**Homo sapiens UBQLN1, Ubiquilin-1 [Q9UMX0] (entries 1 to 278 of 835)**

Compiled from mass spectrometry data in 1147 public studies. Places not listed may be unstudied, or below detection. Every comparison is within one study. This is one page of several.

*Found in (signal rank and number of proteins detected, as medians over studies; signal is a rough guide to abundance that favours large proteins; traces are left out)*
- jejunal enteroids [rank 180 of 6700 (1 study)]
- BeWo b30 cells [rank 230 of 4000 (1 study)]
- naive pluripotent stem cells [rank 270 of 4300 (1 study)]
- LM3 cells [rank 300 of 5300 (1 study)]
- jejunal mucosa [rank 390 of 6400 (1 study)]
- MDA-MB-436 cells [rank 220 of 1600 (1 study)]
- Ewing sarcoma cells [rank 480 of 7300 (1 study)]
- SK-N-BE(2)-C cells [rank 420 of 4700 (1 study)]
- KBM-7 cells [rank 530 of 7500 (1 study)]
- Patu-T cells [rank 340 of 2800 (1 study)]
- MD55A3 cells [rank 560 of 7700 (1 study)]
- induced hepatocytes [rank 510 of 5900 (1 study)]
- EBC-1 cells [rank 520 of 5000 (2 studies, 360 to 670)]
- WPMY-1 cells [rank 410 of 3100 (1 study)]
- HCT-15 cells [rank 580 of 5900 (2 studies, 170 to 990)]
- LS1034 cells [rank 700 of 7900 (1 study)]
- H1299 cells [rank 690 of 7300 (3 studies, 270 to 750)]
- RERF-LC-KJ cells [rank 460 of 3300 (1 study)]
- AC16 cells [rank 660 of 6500 (2 studies, 380 to 930)]
- EGI-1 cells [rank 620 of 5800 (1 study)]
- cholangiocytes [rank 720 of 7500 (1 study)]
- hESC-derived organoids [rank 720 of 7200 (1 study)]
- HBEC3-KT cells [rank 580 of 4600 (1 study)]
- A549-ACE2 cells (Homo sapiens with Severe acute respiratory syndrome-related coronavirus) [rank 650 of 5700 (1 study)]
- LX-2 cells [rank 740 of 7300 (2 studies, 720 to 760)]
- enteroids [rank 700 of 6300 (1 study)]
- jejunal enterocytes [rank 690 of 6200 (1 study)]
- HMEC-1 cells [rank 520 of 3300 (1 study)]
- HCC1937 cells [rank 570 of 4100 (1 study)]
- prostate cancer cells [rank 760 of 7100 (3 studies, 730 to 2900)]
- pluripotent stem cells [rank 680 of 5600 (1 study)]
- H1688 cells [rank 420 of 2200 (1 study)]
- HCA2 fibroblasts [rank 410 of 2000 (1 study)]
- intestinal epithelial cell monolayers [rank 690 of 5500 (1 study)]
- epidermis [rank 460 of 2400 (2 studies, 140 to 790)]
- A431/CCKBR cells [rank 560 of 3500 (1 study)]
- LUHMES cells [rank 660 of 4700 (2 studies, 360 to 960)]
- NT2 cells [rank 750 of 6100 (2 studies, 200 to 1300)]
- NCH82 cells [rank 490 of 2600 (1 study)]
- bronchial epithelial cells (Homo sapiens with Severe acute respiratory syndrome-related coronavirus) [rank 710 of 5400 (1 study)]
- cultured cancer cells [rank 880 of 8300 (1 study)]
- ACH-3P cells [rank 500 of 2600 (1 study)]
- liver sinusoidal endothelial cells [rank 810 of 6800 (1 study)]
- OPM-2 cells [rank 880 of 8100 (1 study)]
- U-87 MG cells [rank 850 of 7400 (3 studies, 310 to 920)]
- OVCAR-8 cells [rank 770 of 6000 (3 studies, 740 to 1000)]
- Expi293F cells [rank 580 of 3400 (1 study)]
- pancreatic cancer cells [rank 830 of 7000 (2 studies, 510 to 1200)]
- bone marrow stromal stem cells [rank 600 of 3700 (1 study)]
- bronchial epithelial cells [rank 740 of 5500 (1 study)]
- bronchial epithelial cells (Homo sapiens with Severe acute respiratory syndrome coronavirus 2) [rank 740 of 5400 (1 study)]
- SNU-475 cells [rank 320 of 1000 (1 study)]
- NT2-D1 cells [rank 710 of 4800 (1 study)]
- Huh7 cells (Homo sapiens with Zika virus) [rank 430 of 1800 (1 study)]
- IMR-32 cells [rank 580 of 3200 (1 study)]
- NCI-H1568 cells [rank 870 of 7200 (1 study)]
- SK-N-BE(2) cells [rank 850 of 6600 (2 studies, 670 to 1000)]
- HGEK-16 gingival keratinocytes (Homo sapiens with Aggregatibacter actinomycetemcomitans) [rank 610 of 3300 (1 study)]
- SKOV3-IP1 cells [rank 850 of 6300 (1 study)]
- SH-SY5Y cells [rank 900 of 7000 (15 studies, middle half 570 to 1800)]
- ABC-1 cells [rank 630 of 3300 (1 study)]
- 2-cell embryo [rank 860 of 6100 (1 study)]
- AMO-1 cells [rank 800 of 5300 (1 study)]
- SK-BR-3 cells [rank 840 of 5600 (3 studies, 370 to 2400)]
- VL-17A cells [rank 880 of 6100 (1 study)]
- hippocampal graft (Homo sapiens with Mus musculus) [rank 990 of 7600 (1 study)]
- trophoblast stem cells [rank 750 of 4400 (1 study)]
- RCC4 cells [rank 900 of 6300 (1 study)]
- A549-ACE2 cells [rank 830 of 5400 (2 studies, 610 to 1100)]
- trophectoderm stem cells [rank 620 of 3000 (1 study)]
- SUIT-2.028 cells [rank 480 of 1700 (1 study)]
- 22Rv1 cells [rank 820 of 5100 (6 studies, 82 to 1300)]
- HGEK-16 gingival keratinocytes (Homo sapiens with Aggregatibacter aphrophilus) [rank 660 of 3300 (1 study)]
- MIA PaCa-2 cells [rank 830 of 5100 (13 studies, middle half 710 to 1800)]
- gastric cancer cell lines [rank 1000 of 7500 (1 study)]
- iPSC-derived cardiomyocytes [rank 910 of 6100 (6 studies, 720 to 1500)]
- frontal lobe [rank 640 of 3000 (1 study)]
- BLM cells [rank 1000 of 7700 (1 study)]
- Huh7 cells (Homo sapiens with Poliovirus) [rank 490 of 1800 (1 study)]
- bone marrow reticulocytes [rank 490 of 1700 (1 study)]
- AML cells [rank 890 of 5700 (3 studies, 720 to 1600)]
- SNU-387 cells [rank 940 of 6300 (2 studies, 640 to 1200)]
- NBL-S cells [rank 740 of 3900 (1 study)]
- A549 cells (Homo sapiens with Severe acute respiratory syndrome coronavirus 2) [rank 760 of 4100 (4 studies, 500 to 2500)]
- neuroblastoma cells [rank 470 of 1600 (3 studies, 380 to 1600)]
- OV81.2 cells [rank 1000 of 7200 (1 study)]
- HK-2 cells [rank 820 of 4600 (2 studies, 570 to 1100)]
- HEK293T cells [rank 870 of 5300 (44 studies, middle half 610 to 1400)]
- meibomian gland carcinoma cells [rank 740 of 3800 (1 study)]
- U251 cells [rank 890 of 5400 (3 studies, 640 to 1600)]
- A1847 cells [rank 800 of 4400 (1 study)]
- NCI-H1650 cells [rank 700 of 3300 (1 study)]
- keratinocytes [rank 780 of 4200 (5 studies, 610 to 1900)]
- neural retina [rank 340 of 810 (1 study)]
- Huh7 cells (Homo sapiens with Dengue virus) [rank 520 of 1800 (1 study)]
- triple-negative breast cancer cells [rank 580 of 2300 (1 study)]
- Panc-1 cells [rank 910 of 5600 (8 studies, middle half 750 to 1600)]
- LP-1 cells [rank 1100 of 8100 (1 study)]
- A549-ACE2 cells (Homo sapiens with Severe acute respiratory syndrome coronavirus 2) [rank 910 of 5400 (2 studies, 690 to 1100)]
- KYSE-270 cells [rank 1100 of 8300 (1 study)]
- reticulocytes [rank 420 of 1200 (1 study)]
- HGEK-16 gingival keratinocytes (Homo sapiens with Aggregatibacter aphrophilus with Aggregatibacter actinomycetemcomitans) [rank 710 of 3300 (1 study)]
- NCI-H660 cells [rank 1200 of 9500 (1 study)]
- melanoma tumor [rank 650 of 2700 (1 study)]
- PC-3 cells [rank 1000 of 6400 (9 studies, middle half 760 to 1400)]
- H4 cells [rank 900 of 5100 (1 study)]
- WM-266-4 cells [rank 630 of 2500 (1 study)]
- GAMG cells [rank 1100 of 7000 (2 studies, 980 to 1100)]
- stem cell-derived cerebral organoids [rank 940 of 5600 (1 study)]
- BJ-5ta cells [rank 1000 of 6400 (1 study)]
- RKO cells [rank 980 of 5900 (7 studies, 870 to 3400)]
- PL45 cells [rank 640 of 2500 (1 study)]
- HCT116 cells [rank 900 of 4900 (33 studies, middle half 700 to 1400)]
- intrahepatic cholangiocarcinoma cell lines [rank 670 of 2700 (1 study)]
- MDA-MB-415 cells [rank 820 of 4000 (1 study)]
- NCM460 cells [rank 480 of 1300 (1 study)]
- SK-N-BE(2) cells (Homo sapiens with Human alphaherpesvirus 3) [rank 970 of 5600 (1 study)]
- NCI-H929 cells [rank 1200 of 8500 (1 study)]
- WM239A cells [rank 1100 of 7200 (1 study)]
- bronchoalveolar lavage fluid [rank 890 of 4600 (1 study)]
- DLD-1 cells [rank 850 of 4200 (6 studies, 630 to 1400)]
- liver spheroids [rank 1000 of 5900 (1 study)]
- premotor cortex [rank 800 of 3700 (1 study)]
- OCI-AML2 cells [rank 880 of 4400 (2 studies, 460 to 1300)]
- KGN cells [rank 840 of 4100 (3 studies, 730 to 1200)]
- midbrain organoids [rank 660 of 2500 (1 study)]
- COR-L24 cells [rank 1200 of 8500 (1 study)]
- synovial fibroblasts [rank 850 of 4100 (2 studies, 620 to 1100)]
- A2780 cells [rank 1000 of 6100 (4 studies, 390 to 2300)]
- NLF cells [rank 800 of 3600 (1 study)]
- BE(2)-C cells [rank 980 of 5400 (2 studies, 710 to 1300)]
- MM.1S cells [rank 1000 of 5600 (8 studies, middle half 840 to 1500)]
- ovarian tumor [rank 1200 of 7300 (3 studies, 1000 to 1200)]
- OVCAR-3 cells [rank 1200 of 7300 (3 studies, 390 to 2100)]
- articular chondrocytes [rank 1200 of 7200 (1 study)]
- CD3+ T cells [rank 760 of 3100 (1 study)]
- OE19 cells [rank 780 of 3200 (1 study)]
- kidney organoids [rank 850 of 3800 (2 studies, 460 to 1200)]
- Mono-Mac-6 cells [rank 1100 of 6000 (1 study)]
- germinal vesicle oocytes [rank 1100 of 6000 (1 study)]
- H1975 cells [rank 760 of 3000 (1 study)]
- HGEK-16 gingival keratinocytes [rank 770 of 3100 (1 study)]
- myotubes [rank 820 of 3500 (2 studies)]
- differentiated neural progenitor cells [rank 1100 of 5900 (1 study)]
- SK-MEL-147 cells [rank 1300 of 8000 (1 study)]
- MO3.13 cells [rank 580 of 1700 (3 studies, 41 to 820)]
- cortical neurons [rank 660 of 2200 (1 study)]
- HaCaT cells [rank 810 of 3200 (8 studies, middle half 430 to 1200)]
- pheochromocytoma cells [rank 860 of 3600 (1 study)]
- RC-K8 cells [rank 1300 of 7800 (1 study)]
- dental pulp stem cells [rank 950 of 4400 (1 study)]
- SUP-T1 cells [rank 750 of 2700 (2 studies, 480 to 1000)]
- acute myeloid leukemia cells [rank 950 of 4300 (1 study)]
- Panc 10.05 cells [rank 1100 of 5500 (1 study)]
- H9 embryonic stem cells [rank 990 of 4600 (1 study)]
- N/TERT keratinocytes [rank 1000 of 4700 (1 study)]
- T-ALL cells [rank 1000 of 4800 (2 studies, 350 to 1700)]
- substantia nigra [rank 1000 of 5000 (2 studies, 1000 to 1100)]
- hepatic stellate cells [rank 1200 of 6400 (1 study)]
- CCRF-CEM cells [rank 900 of 3600 (1 study)]
- conventional CD4+ T cells [rank 820 of 3000 (1 study)]
- HCCLM3 cells [rank 1100 of 5800 (1 study)]
- HPB-ALL cells [rank 850 of 3200 (1 study)]
- liver metastasis [rank 1300 of 7000 (1 study)]
- tonsil [rank 1100 of 5000 (1 study)]
- memory T cells [rank 1100 of 5500 (1 study)]
- thymus [rank 830 of 3100 (1 study)]
- A-498 cells [rank 1100 of 5300 (2 studies, 920 to 1300)]
- neural stem cells [rank 1400 of 8400 (2 studies, 340 to 2400)]
- RPE1 cells [rank 930 of 3800 (4 studies, 680 to 1500)]
- HK-2 cells (Homo sapiens with Severe acute respiratory syndrome coronavirus 2) [rank 990 of 4300 (1 study)]
- C-33 A cells [rank 560 of 1400 (1 study)]
- PANC-1 and stellate cell co-culture [rank 720 of 2200 (1 study)]
- induced pluripotent stem cells [rank 1300 of 7200 (19 studies, middle half 1000 to 2000)]
- SCaBER cells [rank 1100 of 5400 (1 study)]
- H1944 cells [rank 790 of 2700 (1 study)]
- iPSC-derived myoblasts [rank 1200 of 5700 (1 study)]
- MKL-1 cells (Homo sapiens with Merkel cell polyomavirus) [rank 960 of 3900 (1 study)]
- U2OS cells [rank 1100 of 4800 (20 studies, middle half 770 to 1500)]
- SQ20B cells [rank 880 of 3200 (1 study)]
- myoblasts (Homo sapiens with Zika virus) [rank 880 of 3300 (1 study)]
- A549 cells (Homo sapiens with Influenza B virus) [rank 1100 of 5300 (1 study)]
- Ramos cells [rank 1000 of 4500 (5 studies, 910 to 1600)]
- LGG275 astrocytoma cells [rank 1100 of 5300 (1 study)]
- Jurkat cells [rank 1200 of 6200 (17 studies, middle half 670 to 1400)]
- Hs 766T cells [rank 760 of 2400 (2 studies, 750 to 780)]
- lymphoma cell lines [rank 1500 of 9100 (1 study)]
- umbilical cord blood [rank 730 of 2200 (1 study)]
- ML-2 cells [rank 1200 of 5800 (1 study)]
- JeKo-1 cells [rank 1200 of 5500 (1 study)]
- regulatory T cells [rank 880 of 3100 (1 study)]
- RS4;11 cells [rank 1200 of 5800 (1 study)]
- LOUCY cells [rank 960 of 3600 (1 study)]
- Huh7 cells [rank 1400 of 7200 (11 studies, middle half 800 to 1800)]
- MCF10A cells [rank 1200 of 5600 (9 studies, middle half 680 to 1600)]
- OCI-AML5 cells [rank 1200 of 5900 (1 study)]
- head and neck squamous cell carcinoma tumor [rank 1500 of 9200 (1 study)]
- myoblasts [rank 830 of 2700 (2 studies, 820 to 830)]
- hepatic progenitor cells [rank 930 of 3400 (1 study)]
- Huh7 xenograft tumor (Homo sapiens with Mus musculus) [rank 1100 of 4400 (1 study)]
- SiHa cells [rank 610 of 1400 (1 study)]
- glioblastoma primary cells [rank 910 of 3200 (1 study)]
- umbilical vein endothelial cells [rank 1200 of 5400 (5 studies, 890 to 2300)]
- CD8+ T cell clones [rank 860 of 2800 (1 study)]
- colon goblet cells [rank 1300 of 6800 (1 study)]
- DKFZ-BT40 cells [rank 1200 of 5600 (1 study)]
- PNT1A cells [rank 1200 of 5300 (1 study)]
- Huh1 cells [rank 1200 of 5900 (2 studies, 960 to 1500)]
- HPNE cells [rank 1100 of 4900 (1 study)]
- MDA-MB-231 cells [rank 1100 of 4600 (34 studies, middle half 930 to 1800)]
- THP-1 cells (Homo sapiens with Semliki Forest virus) [rank 1200 of 4900 (1 study)]
- A549 cells [rank 1300 of 6300 (27 studies, middle half 910 to 1700)]
- bone marrow mesenchymal progenitor cells [rank 970 of 3500 (1 study)]
- alveolar type 2 epithelial cells [rank 840 of 2600 (1 study)]
- peripheral blood leukemia cells [rank 1200 of 5600 (3 studies, 1200 to 1400)]
- SK-N-SH cells (Homo sapiens with West Nile virus) [rank 940 of 3200 (1 study)]
- glioma stem cells [rank 1400 of 7000 (3 studies, 480 to 1800)]
- pancreatic islets [rank 1100 of 4700 (3 studies, 760 to 2900)]
- OMM2.5 cells [rank 970 of 3400 (1 study)]
- JJN-3 cells [rank 1500 of 8400 (1 study)]
- AsPC-1 cells [rank 1100 of 4000 (3 studies, 790 to 2000)]
- low-density neutrophils [rank 960 of 3200 (1 study)]
- MM6 cells [rank 1300 of 5900 (1 study)]
- KARPAS-45 cells [rank 970 of 3400 (1 study)]
- A549 cells (Homo sapiens with Influenza A virus) [rank 1400 of 7100 (4 studies, 910 to 1700)]
- SK-N-SH cells (Homo sapiens with Japanese encephalitis virus) [rank 950 of 3200 (1 study)]
- 2102Ep cells [rank 950 of 3200 (1 study)]
- LS174T cells [rank 1000 of 3500 (1 study)]
- HEL cells [rank 1300 of 5500 (1 study)]
- colorectal adenoma [rank 1200 of 5200 (2 studies, 1100 to 1300)]
- naive T cells [rank 1200 of 5400 (1 study)]
- A549 cells (Homo sapiens with Simian adenovirus Y25 with Severe acute respiratory syndrome coronavirus 2) [rank 1400 of 6400 (1 study)]
- lymph node perfusate [rank 650 of 1500 (1 study)]
- MNT-1 cells [rank 1300 of 5800 (2 studies, 440 to 2100)]
- WaGa cells (Homo sapiens with Merkel cell polyomavirus) [rank 1100 of 4200 (1 study)]
- pelvis [rank 1300 of 5400 (1 study)]
- SW48 cells [rank 1000 of 3400 (1 study)]
- stem cell-derived islets [rank 1200 of 4700 (1 study)]
- SIG-M5 cells [rank 1300 of 5800 (1 study)]
- A431 cells [rank 1400 of 6200 (4 studies, 780 to 4900)]
- skin fibroblasts [rank 1100 of 4100 (9 studies, middle half 1000 to 1400)]
- SK-N-SH cells [rank 1000 of 3300 (1 study)]
- MRC-5 cells (Homo sapiens with Simian adenovirus Y25 with Severe acute respiratory syndrome coronavirus 2) [rank 1300 of 5900 (1 study)]
- patient-derived glioblastoma cells [rank 1100 of 4100 (1 study)]
- THP-1 macrophages [rank 1100 of 4000 (10 studies, middle half 860 to 1200)]
- sensorimotor cortex [rank 990 of 3200 (1 study)]
- MOLM-13 cells [rank 1300 of 5800 (3 studies, 270 to 1600)]
- BEAS-2B cells [rank 1300 of 5100 (2 studies, 640 to 1900)]
- blastocyst [rank 1300 of 5800 (1 study)]
- breast cell lines [rank 850 of 2300 (1 study)]
- HEK293 cells [rank 1300 of 5700 (42 studies, middle half 870 to 2000)]
- Ishikawa cells [rank 1100 of 3900 (1 study)]
- hepatocyte-like cells [rank 1000 of 3300 (1 study)]
- 92-1 cells [rank 950 of 2900 (1 study)]
- SU.86.86 cells [rank 1600 of 7900 (1 study)]
- hCMEC/D3 cells [rank 1300 of 5500 (2 studies, 1200 to 1400)]
- 1321N1 cells [rank 1800 of 11000 (1 study)]
- OCI-AML3 cells [rank 1100 of 4100 (3 studies, 820 to 1400)]
- ACHN cells [rank 1000 of 3400 (1 study)]
- SK-N-SH cells (Homo sapiens with Severe acute respiratory syndrome coronavirus 2) [rank 1200 of 4600 (1 study)]
- colon cancer cells [rank 1400 of 6100 (1 study)]
- UT-7 cells [rank 1400 of 5900 (1 study)]
- VCaP cells [rank 1400 of 6300 (2 studies, 1200 to 1600)]
- intestine [rank 870 of 2400 (2 studies, 660 to 1100)]
- QBI-293 cells [rank 1500 of 7000 (1 study)]
- MOLT-4 cells [rank 1300 of 5600 (2 studies, 800 to 1900)]
- kidney tubulointerstitium [rank 1500 of 6800 (1 study)]
- SK-MEL-239 cells [rank 1200 of 4700 (1 study)]
- chronic lymphocytic leukemia cells [rank 1100 of 3600 (2 studies, 810 to 1400)]
- OE33 cells [rank 1200 of 4600 (2 studies, 440 to 2000)]
- SK-MEL-28 cells [rank 1500 of 7000 (2 studies, 1300 to 1700)]
- LS180 cells [rank 1900 of 11000 (1 study)]
- induced neurons [rank 1400 of 5900 (5 studies, 630 to 2000)]
- brain endothelial cells [rank 1700 of 8500 (1 study)]
- A549-hACE2 cells [rank 1500 of 6700 (1 study)]
- subcutaneous adipose tissue [rank 1100 of 3900 (3 studies, 970 to 1400)]
- MEL202 R625G-DEG cells [rank 1600 of 7900 (1 study)]
- colon organoids [rank 1100 of 3300 (3 studies)]